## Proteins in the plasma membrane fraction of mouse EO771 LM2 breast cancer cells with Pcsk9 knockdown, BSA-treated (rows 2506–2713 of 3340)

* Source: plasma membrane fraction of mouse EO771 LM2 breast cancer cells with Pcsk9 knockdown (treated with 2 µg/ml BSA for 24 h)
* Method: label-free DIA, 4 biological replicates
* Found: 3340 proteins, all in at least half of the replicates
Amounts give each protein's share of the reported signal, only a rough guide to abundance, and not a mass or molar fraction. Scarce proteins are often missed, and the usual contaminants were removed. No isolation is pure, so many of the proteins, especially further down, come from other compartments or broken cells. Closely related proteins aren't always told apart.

2506. Nup214, Nuclear pore complex protein Nup214	32 ppm, usual location: nucleus and nuclear pore complex
2507. Pam, Peptidyl-glycine alpha-amidating monooxygenase	32 ppm, usual location: cytoplasmic vesicle and secretory vesicle membrane
2508. Cog3, Component of oligomeric Golgi complex 3	32 ppm
2509. Rab12, Ras-related protein Rab-12	32 ppm, usual location: recycling endosome membrane and lysosome
2510. G3bp2, Ras GTPase-activating protein-binding protein 2	32 ppm, usual location: cytoplasm and stress granule
2511. Gatd1, Glutamine amidotransferase-like class 1 domain-containing protein 1	32 ppm, usual location: secreted and early endosome
2512. Usp8, Ubiquitin carboxyl-terminal hydrolase 8	31 ppm, usual location: cytoplasm and nucleus
2513. Washc1, WASH complex subunit 1	31 ppm, usual location: early endosome membrane and recycling endosome membrane
2514. Tmem167a, Protein kish-A	31 ppm, usual location: Golgi
2515. Git1, ARF GTPase-activating protein GIT1	31 ppm, usual location: cytoplasm and presynapse
2516. Faf1, FAS-associated factor 1	31 ppm, usual location: nucleus
2517. Cep131, Centrosomal protein of 131 kDa	31 ppm, usual location: cytoplasm and cytoskeleton
2518. Psme3ip1, PSME3-interacting protein	31 ppm, usual location: nucleus
2519. Atg2b, Autophagy-related protein 2 homolog B	31 ppm, usual location: preautophagosomal structure membrane and lipid droplet
2520. Otud4, OTU domain-containing protein 4	31 ppm, usual location: cytoplasm and nucleus
2521. Pdxk, Pyridoxal kinase	31 ppm, usual location: cytoplasm and cytosol
2522. Dek, Protein DEK	31 ppm, usual location: nucleus
2523. Ndufb11, NADH dehydrogenase [ubiquinone] 1 beta subcomplex subunit 11, mitochondrial	31 ppm, usual location: mitochondrion
2524. Xpr1, Solute carrier family 53 member 1	31 ppm, usual location: cell membrane
2525. Cers5, Ceramide synthase 5	31 ppm, usual location: endoplasmic reticulum
2526. Klhl22, Kelch-like protein 22	31 ppm, usual location: cytoplasm and cytosol
2527. Ostf1, Osteoclast-stimulating factor 1	31 ppm, usual location: cytoplasm
2528. Yme1l1, ATP-dependent zinc metalloprotease YME1L1	31 ppm, usual location: mitochondrion
2529. Ythdf3, YTH domain-containing family protein 3	31 ppm, usual location: cytoplasm and cytosol
2530. Lsg1, Large subunit GTPase 1 homolog	31 ppm, usual location: cytoplasm and endoplasmic reticulum
2531. Prkci, Protein kinase C iota type	31 ppm, usual location: cytoplasm and membrane
2532. Prps2, Ribose-phosphate pyrophosphokinase 2	31 ppm
2533. Enoph1, Enolase-phosphatase E1	31 ppm, usual location: cytoplasm and nucleus
2534. Snx24, Sorting nexin-24	31 ppm, usual location: cytoplasmic vesicle membrane
2535. Stambp, STAM-binding protein	31 ppm, usual location: nucleus and membrane
2536. Usp25, Ubiquitin carboxyl-terminal hydrolase 25	31 ppm, usual location: cytoplasm and nucleus
2537. Luc7l, Putative RNA-binding protein Luc7-like 1	31 ppm
2538. Ikbkg, NF-kappa-B essential modulator	31 ppm, usual location: cytoplasm and nucleus
2539. Sirt2, NAD-dependent protein deacetylase sirtuin-2	31 ppm, usual location: nucleus and cytoplasm
2540. Hspa1b/Hspa1a, Heat shock 70 kDa protein 1B	31 ppm, usual location: cytoplasm and cytoskeleton
2541. Cds2, Phosphatidate cytidylyltransferase 2	31 ppm, usual location: endoplasmic reticulum
2542. Lrp8, Low-density lipoprotein receptor-related protein 8	31 ppm, usual location: cell membrane and secreted
2543. Exoc7, Exocyst complex component 7	31 ppm, usual location: cytoplasm and cytosol
2544. Akr1b8, Aldose reductase-related protein 2	31 ppm, usual location: cytoplasm
2545. Cdk17, Cyclin-dependent kinase 17	31 ppm
2546. Pdzd8, PDZ domain-containing protein 8	31 ppm, usual location: endoplasmic reticulum
2547. Ubqln2, Ubiquilin-2	31 ppm, usual location: cytoplasm and nucleus
2548. Eppk1, Epiplakin	31 ppm, usual location: cytoplasm and cytoskeleton
2549. Ctu1, Cytoplasmic tRNA 2-thiolation protein 1	31 ppm, usual location: cytoplasm
2550. Mfsd8, Major facilitator superfamily domain-containing protein 8	30 ppm, usual location: endosome membrane and lysosome
2551. Atp5f1e, ATP synthase F(1) complex subunit epsilon, mitochondrial	30 ppm, usual location: mitochondrion
2552. Stat5b, Signal transducer and activator of transcription 5B	30 ppm, usual location: cytoplasm and nucleus
2553. Irf3, Interferon regulatory factor 3	30 ppm, usual location: cytoplasm and nucleus
2554. Naf1, H/ACA ribonucleoprotein complex non-core subunit NAF1	30 ppm, usual location: cytoplasm and nucleus
2555. Tmem165, Putative divalent cation/proton antiporter TMEM165	30 ppm, usual location: Golgi
2556. Acadm, Medium-chain specific acyl-CoA dehydrogenase, mitochondrial	30 ppm, usual location: mitochondrion
2557. Pes1, Pescadillo homolog	30 ppm, usual location: nucleus and nucleolus
2558. Snx4, Sorting nexin-4	30 ppm, usual location: early endosome and early endosome membrane
2559. Ranbp9, Ran-binding protein 9	30 ppm, usual location: cytoplasm and cell membrane
2560. Yif1b, Protein YIF1B	30 ppm, usual location: endoplasmic reticulum and Golgi
2561. Npepl1, Probable aminopeptidase NPEPL1	30 ppm
2562. Commd1, COMM domain-containing protein 1	30 ppm, usual location: nucleus and cytoplasm
2563. Lrp6, Low-density lipoprotein receptor-related protein 6	30 ppm, usual location: cell membrane and endoplasmic reticulum
2564. Pgm1, Phosphoglucomutase-1	30 ppm, usual location: cytoplasm
2565. Rnf126, E3 ubiquitin-protein ligase RNF126	30 ppm, usual location: cytoplasm and nucleus
2566. Bop1, Ribosome biogenesis protein BOP1	30 ppm, usual location: nucleus and nucleolus
2567. Gtf3c5, General transcription factor 3C polypeptide 5	30 ppm, usual location: nucleus
2568. Gpsm3, G-protein-signaling modulator 3	30 ppm, usual location: cytoplasm
2569. Ensa, Alpha-endosulfine	30 ppm, usual location: cytoplasm
2570. Clpp, ATP-dependent Clp protease proteolytic subunit, mitochondrial	30 ppm, usual location: mitochondrion
2571. Atp5pf, ATP synthase peripheral stalk subunit F6, mitochondrial	30 ppm, usual location: mitochondrion
2572. Dnajb14, DnaJ homolog subfamily B member 14	30 ppm, usual location: endoplasmic reticulum and nucleus
2573. Slc6a8, Sodium- and chloride-dependent creatine transporter 1	30 ppm, usual location: cell membrane and apical cell membrane
2574. Otulin, Ubiquitin thioesterase otulin	30 ppm, usual location: cytoplasm
2575. Heatr5a, HEAT repeat-containing protein 5A	30 ppm
2576. Stambpl1, AMSH-like protease	30 ppm
2577. Cttnbp2nl, CTTNBP2 N-terminal-like protein	30 ppm, usual location: cell projection and lamellipodium
2578. Ikbkb, Inhibitor of nuclear factor kappa-B kinase subunit beta	30 ppm, usual location: cytoplasm and nucleus
2579. Anapc2, Anaphase-promoting complex subunit 2	30 ppm
2580. Arfgef1, Brefeldin A-inhibited guanine nucleotide-exchange protein 1	29 ppm, usual location: cytoplasm and perinuclear region
2581. Prpf4, U4/U6 small nuclear ribonucleoprotein Prp4	29 ppm, usual location: nucleus
2582. Frrs1, Ferric-chelate reductase 1	29 ppm
2583. Slc44a3, Choline transporter-like protein 3	29 ppm, usual location: membrane
2584. Ppil3, Peptidyl-prolyl cis-trans isomerase-like 3	29 ppm
2585. Lpcat1, Lysophosphatidylcholine acyltransferase 1	29 ppm, usual location: endoplasmic reticulum and Golgi
2586. Pak4, Serine/threonine-protein kinase PAK 4	29 ppm, usual location: cytoplasm
2587. Sez6l2, Seizure 6-like protein 2	29 ppm, usual location: cell membrane and endoplasmic reticulum
2588. Fnbp1, Formin-binding protein 1	29 ppm, usual location: cytoplasm and cytoskeleton
2589. Acsf2, Medium-chain acyl-CoA ligase ACSF2, mitochondrial	29 ppm, usual location: mitochondrion
2590. Huwe1, E3 ubiquitin-protein ligase HUWE1	29 ppm, usual location: cytoplasm and nucleus
2591. Ube2g2, Ubiquitin-conjugating enzyme E2 G2	29 ppm, usual location: endoplasmic reticulum and lipid droplet
2592. Oat, Ornithine aminotransferase, mitochondrial	29 ppm, usual location: mitochondrion
2593. Amotl1, Angiomotin-like protein 1	29 ppm, usual location: cell junction and tight junction
2594. Mcl1, Induced myeloid leukemia cell differentiation protein Mcl-1 homolog	29 ppm, usual location: membrane and cytoplasm
2595. Agk, Acylglycerol kinase, mitochondrial	29 ppm, usual location: mitochondrion
2596. Rbms2, RNA-binding motif, single-stranded-interacting protein 2	29 ppm, usual location: nucleus
2597. Cyp51a1, Lanosterol 14-alpha demethylase	29 ppm, usual location: endoplasmic reticulum and microsome membrane
2598. Fibp, Acidic fibroblast growth factor intracellular-binding protein	29 ppm, usual location: nucleus and endomembrane system
2599. Prc1, Protein regulator of cytokinesis 1	29 ppm, usual location: nucleus and cytoplasm
2600. Atp5if1, ATPase inhibitor, mitochondrial	29 ppm, usual location: mitochondrion
2601. Yipf4, Protein YIPF4	29 ppm, usual location: Golgi
2602. Cep170, Centrosomal protein of 170 kDa	29 ppm, usual location: cytoplasm and cytoskeleton
2603. Zwilch, Protein zwilch homolog	29 ppm, usual location: chromosome and centromere
2604. Lmbrd2, G-protein coupled receptor-associated protein LMBRD2	29 ppm, usual location: cell membrane
2605. Tmem50b, Transmembrane protein 50B	29 ppm, usual location: endoplasmic reticulum and Golgi
2606. Smarca5, SWI/SNF-related matrix-associated actin-dependent regulator of chromatin subfamily A member 5	29 ppm, usual location: nucleus and chromosome
2607. Sephs1, Selenide, water dikinase 1	29 ppm, usual location: cell membrane and nucleus
2608. Crlf3, Cytokine receptor-like factor 3	29 ppm, usual location: cytoplasm
2609. Tgfbr2, TGF-beta receptor type-2	28 ppm, usual location: cell membrane and membrane raft
2610. Rfc5, Replication factor C subunit 5	28 ppm, usual location: nucleus
2611. Puf60, Poly(U)-binding-splicing factor PUF60	28 ppm, usual location: nucleus
2612. Eif2b2, Translation initiation factor eIF2B subunit beta	28 ppm, usual location: cytoplasm and cytosol
2613. Cog4, Conserved oligomeric Golgi complex subunit 4	28 ppm, usual location: cytoplasm and cytosol
2614. Fto, Alpha-ketoglutarate-dependent dioxygenase FTO	28 ppm, usual location: nucleus and cytoplasm
2615. Glul, Glutamine synthetase	28 ppm, usual location: cytoplasm and cytosol
2616. Cdc16, Cell division cycle protein 16 homolog	28 ppm
2617. Oga, Protein O-GlcNAcase	28 ppm, usual location: cytoplasm and nucleus
2618. Nup37, Nucleoporin Nup37	28 ppm, usual location: chromosome and centromere
2619. Map1lc3b, Microtubule-associated protein 1 light chain 3 beta	28 ppm, usual location: cytoplasmic vesicle and autophagosome membrane
2620. Ada, Adenosine deaminase	28 ppm, usual location: cell membrane and cell junction
2621. Cfl2, Cofilin-2	28 ppm, usual location: nucleus and cytoplasm
2622. Spcs1, Microsomal signal peptidase 12 kDa subunit	28 ppm
2623. Rnf19a, E3 ubiquitin-protein ligase RNF19A	28 ppm, usual location: membrane and cytoplasm
2624. Ppp6r1, Serine/threonine-protein phosphatase 6 regulatory subunit 1	28 ppm, usual location: cytoplasm
2625. Pcmt1, Protein-L-isoaspartate(D-aspartate) O-methyltransferase	28 ppm, usual location: cytoplasm and cytosol
2626. Plod1, Procollagen-lysine,2-oxoglutarate 5-dioxygenase 1	28 ppm, usual location: rough endoplasmic reticulum membrane
2627. Gosr2, Golgi SNAP receptor complex member 2	28 ppm, usual location: Golgi and endoplasmic reticulum
2628. Pgam5, Serine/threonine-protein phosphatase PGAM5, mitochondrial	28 ppm, usual location: mitochondrion
2629. Nosip, Nitric oxide synthase-interacting protein	28 ppm, usual location: cytoplasm and nucleus
2630. Pcm1, Pericentriolar material 1 protein	28 ppm, usual location: cytoplasm and cytoskeleton
2631. Emp3, Epithelial membrane protein 3	28 ppm, usual location: membrane
2632. Aurka, Aurora kinase A	28 ppm, usual location: cytoplasm and cytoskeleton
2633. Ppp1r12c, Protein phosphatase 1 regulatory subunit 12C	28 ppm, usual location: cytoplasm and cytoskeleton
2634. Smap, Small acidic protein	28 ppm
2635. Sel1l, Protein sel-1 homolog 1	28 ppm, usual location: endoplasmic reticulum
2636. Fth1, Ferritin heavy chain	28 ppm, usual location: cytoplasm and cytoplasmic vesicle
2637. Pcdh1, Protocadherin 1	28 ppm
2638. Gins1, DNA replication complex GINS protein PSF1	28 ppm, usual location: nucleus and chromosome
2639. Tmem97, Sigma intracellular receptor 2	28 ppm, usual location: rough endoplasmic reticulum membrane and nucleus
2640. Suclg2, Succinate--CoA ligase [GDP-forming] subunit beta, mitochondrial	27 ppm, usual location: mitochondrion
2641. Srp19, Signal recognition particle 19 kDa protein	27 ppm
2642. Dagla, Diacylglycerol lipase-alpha	27 ppm, usual location: cell membrane and cell projection
2643. Sec24b, Sec24-related gene family, member B (S. cerevisiae)	27 ppm
2644. Tm9sf3, Transmembrane 9 superfamily member 3	27 ppm, usual location: membrane
2645. Qdpr, Dihydropteridine reductase	27 ppm
2646. H3-5/H3-3a, Histone H3.3C	27 ppm, usual location: nucleus and chromosome
2647. Sec24d, Sec24-related gene family, member D (S. cerevisiae)	27 ppm
2648. Nt5c3b, 7-methylguanosine phosphate-specific 5'-nucleotidase	27 ppm, usual location: cytoplasm
2649. Pde12, 2',5'-phosphodiesterase 12	27 ppm, usual location: mitochondrion
2650. Ppp4r1, Serine/threonine-protein phosphatase 4 regulatory subunit 1	27 ppm
2651. Pcnx3, Pecanex-like protein 3	27 ppm, usual location: membrane
2652. Nubp1, Cytosolic Fe-S cluster assembly factor NUBP1	27 ppm, usual location: cytoplasm and nucleus
2653. Ric8a, Chaperone Ric-8A	27 ppm, usual location: cytoplasm and cell cortex
2654. Frg1, Protein FRG1	27 ppm, usual location: nucleus and cajal body
2655. Clcn5, H(+)/Cl(-) exchange transporter 5	27 ppm, usual location: Golgi and endosome membrane
2656. Swi5, DNA repair protein SWI5 homolog	27 ppm, usual location: nucleus
2657. Vps37a, Vacuolar protein sorting-associated protein 37A	27 ppm, usual location: late endosome membrane and nucleus
2658. Dnajc1, DnaJ homolog subfamily C member 1	27 ppm, usual location: endoplasmic reticulum and nucleus
2659. Ppm1a, Protein phosphatase 1A	27 ppm, usual location: nucleus and cytoplasm
2660. Ctsa, Lysosomal protective protein	27 ppm, usual location: lysosome
2661. Tom1, Target of Myb1 membrane trafficking protein	27 ppm, usual location: cytoplasm and endosome membrane
2662. Tgoln1, Trans-Golgi network integral membrane protein 1	27 ppm, usual location: cell membrane and Golgi
2663. Rbfox2/Rbfox1, RNA binding protein fox-1 homolog 2	27 ppm, usual location: nucleus and cytoplasm
2664. Uri1, Unconventional prefoldin RPB5 interactor	27 ppm, usual location: nucleus and cytoplasm
2665. Acot9, Acyl-coenzyme A thioesterase 9, mitochondrial	27 ppm, usual location: mitochondrion
2666. Ankle2, Ankyrin repeat and LEM domain-containing protein 2	27 ppm, usual location: endoplasmic reticulum
2667. Tbc1d10b, TBC1 domain family member 10B	27 ppm, usual location: cytoplasm
2668. Cd38, ADP-ribosyl cyclase/cyclic ADP-ribose hydrolase 1	27 ppm, usual location: membrane
2669. Kifbp, KIF-binding protein	27 ppm, usual location: cytoplasm and cytoskeleton
2670. Rab11fip5, Rab11 family-interacting protein 5	27 ppm, usual location: cytoplasm and recycling endosome membrane
2671. Ctnna1, Catenin alpha-1	27 ppm, usual location: cytoplasm and cytoskeleton
2672. Ccdc22, Coiled-coil domain-containing protein 22	27 ppm, usual location: endosome and cytoplasm
2673. Snapin, SNARE-associated protein Snapin	27 ppm, usual location: membrane and cytoplasm
2674. Atg4b, Cysteine protease	27 ppm
2675. Ptcd3, Small ribosomal subunit protein mS39	27 ppm, usual location: mitochondrion
2676. Irak4, Interleukin-1 receptor-associated kinase 4	26 ppm, usual location: cytoplasm
2677. Ostm1, Osteopetrosis-associated transmembrane protein 1	26 ppm, usual location: lysosome
2678. Sbds, Ribosome maturation protein SBDS	26 ppm, usual location: cytoplasm and nucleus
2679. Pmvk, Phosphomevalonate kinase	26 ppm, usual location: cytoplasm and cytosol
2680. Dpp3, Dipeptidyl peptidase 3	26 ppm, usual location: cytoplasm and cytosol
2681. Rabl6, Rab-like protein 6	26 ppm, usual location: nucleus and cytoplasm
2682. Eml4, Echinoderm microtubule-associated protein-like 4	26 ppm, usual location: cytoplasm and cytoskeleton
2683. Pafah1b3, Platelet-activating factor acetylhydrolase IB subunit alpha1	26 ppm, usual location: cytoplasm
2684. Icoslg, ICOS ligand	26 ppm, usual location: cell membrane
2685. Kif4, Chromosome-associated kinesin KIF4	26 ppm, usual location: nucleus and chromosome
2686. Cnnm4, Metal transporter CNNM4	26 ppm, usual location: cell membrane
2687. Cert1, Ceramide transfer protein	26 ppm, usual location: cytoplasm and Golgi
2688. Matr3, Matrin-3	26 ppm, usual location: nucleus
2689. Rab11b, Ras-related protein Rab-11B	26 ppm, usual location: recycling endosome membrane and cytoplasmic vesicle
2690. Babam1, BRISC and BRCA1-A complex member 1	26 ppm, usual location: cytoplasm and nucleus
2691. Txndc9, Thioredoxin domain-containing protein 9	26 ppm, usual location: cytoplasm and nucleus
2692. Gid8, Glucose-induced degradation protein 8 homolog	26 ppm, usual location: cytoplasm and nucleus
2693. Pam16, Mitochondrial import inner membrane translocase subunit TIM16	26 ppm, usual location: mitochondrion
2694. Arfgap2, ADP-ribosylation factor GTPase-activating protein 2	25 ppm, usual location: cytoplasm and Golgi
2695. Skic8, Superkiller complex protein 8	25 ppm, usual location: nucleus and cytoplasm
2696. Atp11a, Phospholipid-transporting ATPase IH	25 ppm, usual location: cell membrane and early endosome
2697. Brcc3, Lys-63-specific deubiquitinase BRCC36	25 ppm, usual location: nucleus and cytoplasm
2698. Glmn, Glomulin	25 ppm
2699. Trmt5, tRNA (guanine(37)-N(1))-methyltransferase	25 ppm, usual location: mitochondrion and nucleus
2700. Serpinb9b, R86	25 ppm
2701. Ndufaf2, NADH dehydrogenase [ubiquinone] 1 alpha subcomplex assembly factor 2	25 ppm, usual location: mitochondrion
2702. Fyn, Tyrosine-protein kinase Fyn	25 ppm, usual location: cytoplasm and nucleus
2703. Mon2, Protein MON2 homolog	25 ppm, usual location: early endosome membrane
2704. Haus6, HAUS augmin-like complex, subunit 6	25 ppm
2705. Kifc1, Kinesin-like protein KIFC1	25 ppm, usual location: nucleus and cytoplasm
2706. Pmpca, Mitochondrial-processing peptidase subunit alpha	25 ppm, usual location: mitochondrion
2707. Fzd2, Frizzled-2	25 ppm, usual location: membrane and cell membrane
2708. Lancl1, Glutathione S-transferase LANCL1	25 ppm, usual location: cytoplasm and cell membrane
2709. Mnat1, CDK-activating kinase assembly factor MAT1	25 ppm, usual location: nucleus
2710. Prrc1, Protein PRRC1	25 ppm, usual location: Golgi and cytoplasm
2711. Acp2, Lysosomal acid phosphatase	25 ppm, usual location: lysosome
2712. Atp5mg, ATP synthase F(0) complex subunit g, mitochondrial	25 ppm, usual location: mitochondrion
2713. Inppl1, Phosphatidylinositol 3,4,5-trisphosphate 5-phosphatase 2	25 ppm, usual location: cytoplasm and cytosol